**Chaetomium thermophilum CTHT_0054450, C2H2-type domain-containing protein [G0SBQ9]**

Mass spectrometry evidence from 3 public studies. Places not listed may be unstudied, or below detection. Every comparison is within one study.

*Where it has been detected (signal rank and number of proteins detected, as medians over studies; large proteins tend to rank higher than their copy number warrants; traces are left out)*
• mycelium [no. 1100 of 3700 (1 study)]
• cultured cells [no. 2900 of 5000 (1 study)]

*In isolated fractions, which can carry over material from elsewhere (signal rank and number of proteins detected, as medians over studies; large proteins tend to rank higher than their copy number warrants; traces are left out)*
• cultured cells, high-molecular-weight SEC fractions [no. 580 of 3000 (1 study)]